== APZ42_033484 Proteasome subunit beta in Daphnia magna ==

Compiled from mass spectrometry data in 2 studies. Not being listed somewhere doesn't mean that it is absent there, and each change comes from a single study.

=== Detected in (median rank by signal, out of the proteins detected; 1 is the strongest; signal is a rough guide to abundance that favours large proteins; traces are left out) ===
whole organism	#880 of 2300 (1 study)
whole body	#1600 of 4400 (1 study)
gut	#1800 of 5000 (1 study)